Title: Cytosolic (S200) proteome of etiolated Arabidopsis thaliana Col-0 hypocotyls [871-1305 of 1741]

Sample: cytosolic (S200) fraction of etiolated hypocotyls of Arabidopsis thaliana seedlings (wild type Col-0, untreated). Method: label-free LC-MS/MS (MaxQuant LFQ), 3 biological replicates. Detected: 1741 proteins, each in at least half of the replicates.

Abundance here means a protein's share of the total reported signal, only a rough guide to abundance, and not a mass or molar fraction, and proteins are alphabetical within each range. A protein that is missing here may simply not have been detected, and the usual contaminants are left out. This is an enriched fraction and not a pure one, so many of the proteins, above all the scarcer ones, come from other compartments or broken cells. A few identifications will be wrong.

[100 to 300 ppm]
- AAC1 ADP,ATP carrier protein 1, mitochondrial
- ASMT Acetylserotonin O-methyltransferase
- At1g29850 Uncharacterized protein
- At2g20760/At3g51890 Clathrin light chain 1
- At2g25280 Protein MEMO1
- AT2G30200.1
- At2g36580 Pyruvate kinase
- AT3G23570.1
- At3g57890 TBCC domain-containing protein 1
- AT4G29260.1
- At5g01210 AT5g01210/F7J8_190
- At5g14910 AT5g14910/F2G14_30
- At5g42850 Thioredoxin-like protein Clot
- At5g66090 Cell wall integrity/stress response component
- At5g66420 AT5g66420/K1F13_7
- CAD1 Probable cinnamyl alcohol dehydrogenase 1
- CPA N-carbamoylputrescine amidase
- DAPF Diaminopimelate epimerase, chloroplastic
- DPE2 4-alpha-glucanotransferase DPE2
- EBM Mannosylglycoprotein endo-beta-mannosidase
- ECR1 NEDD8-activating enzyme E1 catalytic subunit
- FAD-OXR Berberine bridge enzyme-like 22
- GAPC2 Glyceraldehyde-3-phosphate dehydrogenase GAPC2, cytosolic
- GH3.15 Indole-3-acetic acid-amido synthetase GH3.15
- GPX6 Probable phospholipid hydroperoxide glutathione peroxidase 6, mitochondrial
- I-2 Protein phosphatase inhibitor 2
- IVD Isovaleryl-CoA dehydrogenase, mitochondrial
- MBD10 Methyl-CpG-binding domain-containing protein 10
- MSRB2 Peptide methionine sulfoxide reductase B2, chloroplastic
- MSRB5/MSRB4/MSRB7/… Peptide methionine sulfoxide reductase B5
- OTU2 OVARIAN TUMOR DOMAIN-containing deubiquitinating enzyme 2
- PAB4 Polyadenylate-binding protein 4
- PATL1 Patellin-1
- PER71 Peroxidase 71
- PFK5 ATP-dependent 6-phosphofructokinase 5, chloroplastic
- PXM16 Insulin-degrading enzyme-like 1, peroxisomal
- RAD23C Ubiquitin receptor RAD23c
- RANBP1C Ran-binding protein 1 homolog c
- RPL26A Large ribosomal subunit protein uL24z
- RPN3A 26S proteasome non-ATPase regulatory subunit 3 homolog A
- RPP0B/RPP0C/RPP0A Large ribosomal subunit protein uL10y
- RPS15AA Small ribosomal subunit protein uS8z/uS8w
- RPS17 Small ribosomal subunit protein uS17c
- RPS21B Small ribosomal subunit protein eS21z
- RPS9B/RPS9C Small ribosomal subunit protein uS4z
- RPT4B/RPT4A 26S proteasome regulatory subunit S10B homolog B
- SKP1A SKP1-like protein 1A
- SPP2 Probable sucrose-phosphatase 2
- UGT74F2 UDP-glycosyltransferase 74F2
- URH1 Uridine nucleosidase 1
- XTH17/XTH18 Probable xyloglucan endotransglucosylase/hydrolase protein 17

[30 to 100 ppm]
- 4CL1 4-coumarate--CoA ligase 1
- AAO1 Indole-3-acetaldehyde oxidase
- AAO2 Indole-3-acetaldehyde oxidase
- AARE Acylamino-acid-releasing enzyme
- ABA2 Xanthoxin dehydrogenase
- ACC1 Acetyl-CoA carboxylase 1
- ACLB-2 ATP-citrate synthase beta chain protein 2
- ACR12 ACT domain-containing protein ACR12
- ADF2 Actin-depolymerizing factor 2
- AGAL1 Alpha-galactosidase 1
- AHB2 Anaerobic nitrite reductase AHB2
- AKHSDH1 Bifunctional aspartokinase/homoserine dehydrogenase 1, chloroplastic
- AKR4C8 Aldo-keto reductase family 4 member C8
- ALAAT2 Alanine aminotransferase 2, mitochondrial
- ALDH6B2 Methylmalonate-semialdehyde dehydrogenase [acylating], mitochondrial
- APG GDSL esterase/lipase APG
- ARF1 ADP-ribosylation factor 1
- ARGAH1/ARGAH2 Arginase 1, mitochondrial
- ARP4 Actin-related protein 4
- ASA1 Anthranilate synthase alpha subunit 1, chloroplastic
- ASA2 Anthranilate synthase alpha subunit 2, chloroplastic
- ASPG1 Protein ASPARTIC PROTEASE IN GUARD CELL 1
- At1g01800 NAD(P)-binding Rossmann-fold superfamily protein
- At1g02700 (thale cress) hypothetical protein
- At1g03350 BSD domain-containing protein
- At1g04420 Aldo/keto reducatase family protein
- At1g06900 Nardilysin-like
- At1g10590 At1g10590/F20B24_1
- At1g12230 transaldolase
- AT1G15140.1
- At1g16210 Coiled-coil domain-containing protein
- At1g23100 Protein groES
- At1g23440 (thale cress) hypothetical protein
- At1g28670 GDSL esterase/lipase At1g28670
- At1g28680 (thale cress) hypothetical protein
- At1g29090 Uncharacterized protein
- At1g30630 Coatomer subunit epsilon-1
- At1g30760 Monolignol oxidoreductase AtBBE-like 13
- At1g51650 ATP synthase subunit epsilon, mitochondrial
- At1g52730 Serine-threonine kinase receptor-associated protein
- At1g55840 At1g55840/F14J16_2
- At1g60420 Probable nucleoredoxin 1
- At1g64710 Alcohol dehydrogenase-like 4
- At1g65010 Putative WEB family protein At1g65010, chloroplastic
- At1g70570 Anthranilate phosphoribosyltransferase
- At1g70730 Probable phosphoglucomutase, cytoplasmic 2
- At1g71840 Transducin family protein / WD-40 repeat family protein
- At1g73230 Nascent polypeptide-associated complex subunit beta
- At1g75280 Isoflavone reductase homolog P3
- At1g78830 EP1-like glycoprotein 2
- At1g80480 CobW C-terminal domain-containing protein
- At2g04690 Pyridoxamine 5'-phosphate oxidase family protein
- At2g21820 At2g21820
- At2g23820 5'-deoxynucleotidase
- At2g25950 PITH domain protein (DUF1000)
- At2g25970 K Homology domain-containing protein
- At2g28790 Pathogenesis-related thaumatin superfamily protein
- At2g30930 Expressed protein
- At2g35810 Ureidoglycolate hydrolase
- At2g37690 phosphoribosylaminoimidazole carboxylase
- At2g44920 Thylakoid lumenal 15 kDa protein 1, chloroplastic
- At2g47970 NPL4-like protein 2
- At3g01570 Oleosin 5
- At3g02760 Histidine--tRNA ligase, cytoplasmic
- At3g05190 Branched-chain-amino-acid aminotransferase-like protein 1
- At3g07460 Transmembrane protein
- At3g08943 ARM repeat superfamily protein
- At3g09890 (thale cress) hypothetical protein
- At3g12390 Nascent polypeptide-associated complex subunit alpha-like protein 1
- AT3G12670.1
- At3g15260 Probable protein phosphatase 2C 39
- At3g15360 Thioredoxin M4, chloroplastic
- At3g20790 NAD(P)-binding Rossmann-fold superfamily protein
- At3g23600 Dienelactone hydrolase domain-containing protein
- AT3G23640.2
- AT3G28300.1
- AT3G44100.1
- At3g44620 acid phosphatase
- At3g53980 (thale cress) hypothetical protein
- At3g54400 Peptidase A1 domain-containing protein
- AT3G55220.1
- At3g59980 (thale cress) hypothetical protein
- At3g60450 Phosphoglycerate mutase family protein
- At3g62120 Proline--tRNA ligase, cytoplasmic
- At4g02340 soluble epoxide hydrolase
- At4g08520 Coatomer subunit zeta-3
- At4g09520 Uncharacterized protein AT4g09520
- At4g10320 Isoleucine--tRNA ligase, cytoplasmic
- At4g13780 Methionine--tRNA ligase, cytoplasmic
- At4g14100 Uncharacterized protein At4g14100
- At4g15790 Uncharacterized protein
- AT4G16060.1
- At4g16260 Probable glucan endo-1,3-beta-glucosidase At4g16260
- At4g24830 Argininosuccinate synthase, chloroplastic
- At4g28440 Uncharacterized protein At4g28440
- At4g29680 Alkaline-phosphatase-like family protein
- At4g29690 At4g29690
- At4g30140 GDSL esterase/lipase At4g30140
- At4g31490/At4g31480 Coatomer subunit beta-2
- At4g31790 Probable diphthine methyl ester synthase
- At4g33550 At4g33550
- At4g35360 Pantothenate kinase
- At4g37550 Acetamidase/Formamidase family protein
- AT4G38810.1
- At4g39860 DUF4057 domain-containing protein
- At5g02050 At5g02050
- At5g06060 Tropinone reductase homolog At5g06060
- At5g08100 Isoaspartyl peptidase/L-asparaginase 1
- AT5G10330.3
- At5g12110 Elongation factor 1-beta 1
- At5g12950 Proline-tRNA ligase (DUF1680)
- At5g13030 Selenoprotein O
- At5g13360 Auxin-responsive GH3 family protein
- At5g13450 ATP synthase subunit O, mitochondrial
- At5g14240 Uncharacterized protein At5g14240
- At5g14260 Uncharacterized protein At5g14260
- At5g16730 WEB family protein At5g16730, chloroplastic
- At5g17530 phosphoglucomutase (alpha-D-glucose-1,6-bisphosphate-dependent)
- At5g19440 NAD-dependent epimerase/dehydratase domain-containing protein
- At5g19860 Uncharacterized protein
- At5g26710 Glutamate--tRNA ligase, cytoplasmic
- At5g27470 Serine--tRNA ligase, cytoplasmic
- At5g34940 Heparanase-like protein 3
- At5g38830 Cysteine--tRNA ligase 2, cytoplasmic
- At5g40420 Oleosin 21.2 kDa
- At5g42250 Alcohol dehydrogenase-like 7
- AT5G44020.1
- At5g47030 ATP synthase subunit delta', mitochondrial
- At5g48480 Uncharacterized protein At5g48480
- At5g53140 Probable protein phosphatase 2C 76
- At5g53850 Probable bifunctional methylthioribulose-1-phosphate dehydratase/enolase-phosphatase E1
- At5g58490 NAD-dependent epimerase/dehydratase domain-containing protein
- At5g62930 GDSL esterase/lipase At5g62930
- At5g63680 Pyruvate kinase
- AT5G65760.1
- At5g66530 glucose-6-phosphate 1-epimerase
- atpE ATP synthase epsilon chain, chloroplastic
- BCA5 Beta carbonic anhydrase 5, chloroplastic
- BCAT3 Branched-chain-amino-acid aminotransferase 3, chloroplastic
- BCAT5 Branched-chain-amino-acid aminotransferase 5, chloroplastic
- BGAL8 Beta-galactosidase 8
- BGLU25 Probable inactive beta-glucosidase 25
- BGLU42 Beta-glucosidase 42
- BOLA2 Protein BOLA2
- BOLA4 Protein BOLA4, chloroplastic/mitochondrial
- BSL2 Serine/threonine-protein phosphatase BSL2
- BTF3 Basic transcription factor 3
- bVPE Vacuolar-processing enzyme beta-isozyme
- CAT1 Catalase-1
- CCR2 Serine/threonine-protein kinase-like protein CCR2
- CDC25 Dual specificity phosphatase Cdc25
- CHI-B Basic endochitinase B
- CHS Chalcone synthase
- CIA1 Protein CIA1
- CLPR1 ATP-dependent Clp protease proteolytic subunit-related protein 1, chloroplastic
- CLPR2 ATP-dependent Clp protease proteolytic subunit-related protein 2, chloroplastic
- CLPR3 ATP-dependent Clp protease proteolytic subunit-related protein 3, chloroplastic
- CML12 Calmodulin-like protein 12
- COX5B-2 Cytochrome c oxidase subunit 5b-2, mitochondrial
- CSI1 Protein CELLULOSE SYNTHASE INTERACTIVE 1
- CSN4 COP9 signalosome complex subunit 4
- CSN5A COP9 signalosome complex subunit 5a
- CSP1 Cold shock protein 1
- CSP3 Cold shock domain-containing protein 3
- CSP41A Chloroplast stem-loop binding protein of 41 kDa a, chloroplastic
- CSY2 Citrate synthase 2, peroxisomal
- CYP18-2 Peptidyl-prolyl cis-trans isomerase CYP18-2
- CYP20-1 Peptidyl-prolyl cis-trans isomerase CYP20-1
- CYS5 Cysteine proteinase inhibitor 5
- CYSC1 Bifunctional L-3-cyanoalanine synthase/cysteine synthase C1, mitochondrial
- CYSD1 Bifunctional L-3-cyanoalanine synthase/cysteine synthase D1
- CYSD2 Bifunctional L-3-cyanoalanine synthase/cysteine synthase D2
- CYTC-1/CYTC-2 Cytochrome c-1
- DAPB2 4-hydroxy-tetrahydrodipicolinate reductase 2, chloroplastic
- DCP5 Protein decapping 5
- DIR13 Dirigent protein 13
- DJ1B Protein DJ-1 homolog B
- DJ1D Protein DJ-1 homolog D
- ECH2 Enoyl-CoA hydratase 2, peroxisomal
- ECT2 YTH domain-containing protein ECT2
- EIF(ISO)4G1 Eukaryotic translation initiation factor isoform 4G-1
- EIF4A3 Eukaryotic initiation factor 4A-III homolog
- EIF6-2 Eukaryotic translation initiation factor 6-2
- EMB1027 Arginine--tRNA ligase, chloroplastic/mitochondrial
- EMB3004 Bifunctional 3-dehydroquinate dehydratase/shikimate dehydrogenase, chloroplastic
- ENO3 Cytosolic enolase 3
- ENODL14 Early nodulin-like protein 14
- FAHD1 Oxaloacetate tautomerase FAHD1, mitochondrial
- FBA1 Fructose-bisphosphate aldolase 1, chloroplastic
- FDC1 Ferredoxin C 1, chloroplastic
- FER3 Ferritin-3, chloroplastic
- FKBP12 Peptidyl-prolyl cis-trans isomerase FKBP12
- FKBP62 Peptidyl-prolyl cis-trans isomerase FKBP62
- FLA13 Fasciclin-like arabinogalactan protein 13
- FLA16 Fasciclin-like arabinogalactan protein 16
- FLA8 Fasciclin-like arabinogalactan protein 8
- FOLD2 Bifunctional protein FolD 2
- FPGS1 Folylpolyglutamate synthase
- FSD2 Superoxide dismutase [Fe] 2, chloroplastic
- FTSZ2-1 Cell division protein FtsZ homolog 2-1, chloroplastic
- G6PD2/G6PD3 Glucose-6-phosphate 1-dehydrogenase 2, chloroplastic
- G6PD6 Glucose-6-phosphate 1-dehydrogenase 6, cytoplasmic
- GATC Glutamyl-tRNA(Gln) amidotransferase subunit C, chloroplastic/mitochondrial
- GDH3 Glycine cleavage system H protein 3, mitochondrial
- GGH1 Gamma-glutamyl hydrolase 1
- GGP3 Gamma-glutamyl peptidase 3
- GH3.17 Indole-3-acetic acid-amido synthetase GH3.17
- GLDP1 Glycine dehydrogenase (decarboxylating) 1, mitochondrial
- GLN1-5 Glutamine synthetase cytosolic isozyme 1-5
- GLU1 Ferredoxin-dependent glutamate synthase 1, chloroplastic/mitochondrial
- GLX2-4 Probable hydroxyacylglutathione hydrolase 2, chloroplastic
- GLYR2 Glyoxylate/succinic semialdehyde reductase 2, chloroplastic
- GMD1 GDP-mannose 4,6 dehydratase 1
- GRF7 14-3-3-like protein GF14 nu
- GRH1 GRR1-like protein 1
- GRXS12 Monothiol glutaredoxin-S12, chloroplastic
- GSTU13 Glutathione S-transferase U13
- GSTU27 Glutathione S-transferase U27
- HEME1 Uroporphyrinogen decarboxylase 1, chloroplastic
- HEXO1 Beta-hexosaminidase 1
- HISN4 Imidazole glycerol phosphate synthase hisHF, chloroplastic
- HOP1 Hsp70-Hsp90 organizing protein 1
- HSP90-1 Heat shock protein 90-1
- HSP90-3 Heat shock protein 90-3
- HSP90-6 Heat shock protein 90-6, mitochondrial
- IMDH2 3-isopropylmalate dehydrogenase 2, chloroplastic
- IPMS2 2-isopropylmalate synthase 2, chloroplastic
- IPSP Metal-independent phosphoserine phosphatase
- ISPH 4-hydroxy-3-methylbut-2-enyl diphosphate reductase, chloroplastic
- JAL11 Jacalin-related lectin 11
- JAL36 Jacalin-related lectin 36
- JAL4 Jacalin-related lectin 4
- KAS2 3-oxoacyl-[acyl-carrier-protein] synthase II, chloroplastic
- KAT5 3-ketoacyl-CoA thiolase 5, peroxisomal
- KIN2 Stress-induced protein KIN2
- KPNB1 Importin subunit beta-1
- LA1 La protein 1
- LOX1 Linoleate 9S-lipoxygenase 1
- LSM2 Sm-like protein LSM2
- LSM7 Sm-like protein LSM7
- LTA2 Dihydrolipoyllysine-residue acetyltransferase component 4 of pyruvate dehydrogenase complex, chloroplastic
- LYM1 LysM domain-containing GPI-anchored protein 1
- MAGO Protein mago nashi homolog
- MBF1B/MBF1A Multiprotein-bridging factor 1b
- MES10 Methylesterase 10
- MES3 Methylesterase 3
- MFDX1 Adrenodoxin-like protein 1, mitochondrial
- Mge1 GrpE protein homolog 1, mitochondrial
- MLP43 MLP-like protein 43
- MRF3 MA3 DOMAIN-CONTAINING TRANSLATION REGULATORY FACTOR 3
- MSI1 Histone-binding protein MSI1
- NADP-ME4 NADP-dependent malic enzyme 4, chloroplastic
- NAP1;1 Nucleosome assembly protein 1;1
- NFS2 Cysteine desulfurase 1, chloroplastic
- NIC3 Nicotinamidase 3
- NIT2 Nitrilase 2
- NTF2A Nuclear transport factor 2A
- NTRC NADPH-dependent thioredoxin reductase 3
- NUDT16 Nudix hydrolase 16, mitochondrial
- NUDT7 Nudix hydrolase 7
- OPR3 12-oxophytodienoate reductase 3
- OTC Ornithine transcarbamylase, chloroplastic
- OVA9 Glutamine--tRNA ligase, cytoplasmic
- PAE11 Pectin acetylesterase 11
- PAL2 Phenylalanine ammonia-lyase 2
- PAP4 Purple acid phosphatase 4
- PAPP5 Serine/threonine-protein phosphatase 5
- PAT Bifunctional aspartate aminotransferase and glutamate/aspartate-prephenate aminotransferase
- PATL4 Patellin-4
- PBB1 Proteasome subunit beta type-7-A
- PBD1 Proteasome subunit beta type-2-A
- PBE2 Proteasome subunit beta type-5-B
- PDC3 Pyruvate decarboxylase 3
- PDX11/PDX1L4 Pyridoxal 5'-phosphate synthase subunit PDX1.1
- PER22 Peroxidase 22
- PER45 Peroxidase 45
- PFD4 Prefoldin subunit 4
- PFD5 Prefoldin subunit 5
- PHOS32 Universal stress protein PHOS32
- PK Pyridoxal kinase
- PME44 Probable pectinesterase/pectinesterase inhibitor 44
- PMEI12 Pectinesterase inhibitor 12
- PP2AA3 Serine/threonine-protein phosphatase 2A 65 kDa regulatory subunit A gamma isoform
- PPA3/PPA4 Soluble inorganic pyrophosphatase 3
- PPC2 Phosphoenolpyruvate carboxylase 2
- PRMT10 Protein arginine N-methyltransferase PRMT10
- PROC1 Pyrroline-5-carboxylate reductase
- PRXQ Peroxiredoxin Q, chloroplastic
- PSB27-1 Photosystem II repair protein PSB27-H1, chloroplastic
- PSBO2 Oxygen-evolving enhancer protein 1-2, chloroplastic
- PSL4 Glucosidase 2 subunit beta
- PSRP2 Small ribosomal subunit protein cS22
- PUR2 Phosphoribosylamine--glycine ligase, chloroplastic
- PURA1 Transcription factor Pur-alpha 1
- PUX5 Plant UBX domain-containing protein 5
- PUX8 Plant UBX domain-containing protein 8
- PYL1 Abscisic acid receptor PYL1
- PYRB Aspartate carbamoyltransferase, chloroplastic
- PYRE-F Uridine 5'-monophosphate synthase
- QCR6-1/QCR6-2 Cytochrome b-c1 complex subunit 6-1, mitochondrial
- RABD2B Ras-related protein RABD2b
- RAF1.2 Rubisco accumulation factor 1.2, chloroplastic
- RBP45A Polyadenylate-binding protein RBP45A
- RBP45B Polyadenylate-binding protein RBP45B
- RD19A Cysteine protease RD19A
- RDL2 Probable cysteine protease RDL2
- RGGC RGG repeats nuclear RNA binding protein C
- RGTA1/RGTA2 Geranylgeranyl transferase type-2 subunit alpha 1
- RIBA1 Bifunctional riboflavin biosynthesis protein RIBA 1, chloroplastic
- RNJ Ribonuclease J
- RPE Ribulose-5-phosphate-3-epimerase, chloroplastic
- RPL11B/RPL11A Large ribosomal subunit protein uL5y/uL5x/uL5w
- RPL17B/RPL17A Large ribosomal subunit protein uL22y
- RPL22B/RPL22C Large ribosomal subunit protein eL22z
- RPL23A Large ribosomal subunit protein uL14x/uL14z/uL14y
- RPL24B/RPL24A Large ribosomal subunit protein eL24y
- RPL28A Large ribosomal subunit protein eL28z
- RPL30C/RPL30A/RPL30B Large ribosomal subunit protein eL30x
- RPL32A Large ribosomal subunit protein eL32z
- RPL34B Large ribosomal subunit protein eL34y
- RPL7C/RPL7D Large ribosomal subunit protein uL30x
- RPL8C Large ribosomal subunit protein uL2x
- RPL9B Large ribosomal subunit protein uL6z/uL6y
- RPN10 26S proteasome non-ATPase regulatory subunit 4 homolog
- RPN2A 26S proteasome non-ATPase regulatory subunit 1 homolog A
- RPN5A/RPN5B 26S proteasome non-ATPase regulatory subunit 12 homolog A
- RPN9A 26S proteasome non-ATPase regulatory subunit 13 homolog A
- RPS1 Small ribosomal subunit protein bS1c
- RPS13B/RPS13A Small ribosomal subunit protein uS15y
- RPS16C/RPS16A/RPS16B Small ribosomal subunit protein uS9x
- RPS19A Small ribosomal subunit protein eS19z
- RPS24B Small ribosomal subunit protein eS24y
- RPS25B/RPS25E/RPS25D/… Small ribosomal subunit protein eS25y
- RPS27D Small ribosomal subunit protein eS27w
- RPS28A Small ribosomal subunit protein eS28z/eS28y
- RPS2B/RPS2A Small ribosomal subunit protein uS5y/uS5u/uS5v
- RPS3A/RPS3B/RPS3C Small ribosomal subunit protein uS3z
- RPS3AB Small ribosomal subunit protein eS1y
- rps5 Small ribosomal subunit protein uS5c
- RPS5A Small ribosomal subunit protein uS7z
- RPS6 Small ribosomal subunit protein bS6c
- RPS7C Small ribosomal subunit protein eS7x
- RPT1A 26S proteasome regulatory subunit 7 homolog A
- RPT2A/RPT2B 26S proteasome regulatory subunit 4 homolog A
- RPT6B/RPT6A 26S proteasome regulatory subunit 8 homolog B
- SCPL11 Serine carboxypeptidase-like 11
- SDC Serine decarboxylase
- SDH2-1/SDH2-2 Succinate dehydrogenase [ubiquinone] iron-sulfur subunit 1, mitochondrial
- SDR4 Short-chain dehydrogenase reductase 4
- SGT1B Protein SGT1 homolog B
- SOT16 Cytosolic sulfotransferase 16
- SOX Sulfite oxidase
- SQD1 UDP-sulfoquinovose synthase, chloroplastic
- TBL37 Protein trichome birefringence-like 37
- TFCB Tubulin-folding cofactor B
- TGG2 Myrosinase 2
- THRRS Threonine--tRNA ligase, mitochondrial 1
- TIF3B1 Eukaryotic translation initiation factor 3 subunit B
- TIF3F1 Eukaryotic translation initiation factor 3 subunit F
- TIM13 Mitochondrial import inner membrane translocase subunit TIM13
- TPK1 Thiamine pyrophosphokinase 1
- TRN1 Transportin-1
- TSN1 Ribonuclease TUDOR 1
- UAH Ureidoglycolate hydrolase
- UBC1/UBC2 Ubiquitin-conjugating enzyme E2 1
- UBP12 Ubiquitin C-terminal hydrolase 12
- UBP6 Ubiquitin carboxyl-terminal hydrolase 6
- UGD1 UDP-glucose 6-dehydrogenase 1
- UGE4 UDP-glucose 4-epimerase 4
- UGT71C1 Flavonol 3-O-glucosyltransferase UGT71C1
- UGT72B1 UDP-glycosyltransferase 72B1
- UGT74B1 UDP-glycosyltransferase 74B1
- UGT74D1 UDP-glycosyltransferase 74D1
- UGT76C5 UDP-glycosyltransferase 76C5
- URH2 Probable uridine nucleosidase 2
- USP UDP-sugar pyrophosphorylase
- VHA-C V-type proton ATPase subunit C
- VHA-E1 V-type proton ATPase subunit E1
- VIP3 WD repeat-containing protein VIP3
- VLN4 Villin-4
- VTC4 Inositol-phosphate phosphatase
- XDH1/XDH2 Xanthine dehydrogenase 1
- XTH24 Xyloglucan endotransglucosylase/hydrolase protein 24
- Y14 RNA-binding protein Y14